Title: mrpl19 Large ribosomal subunit protein uL11m, Neurospora crassa

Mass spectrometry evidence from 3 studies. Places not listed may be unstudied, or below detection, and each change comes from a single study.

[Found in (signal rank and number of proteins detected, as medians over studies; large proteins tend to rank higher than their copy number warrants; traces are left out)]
cultured cells  no. 1100 of 3200 (2 studies, 990 to 1200)
conidia  no. 1900 of 3600 (1 study)
mycelium  no. 1900 of 3600 (1 study)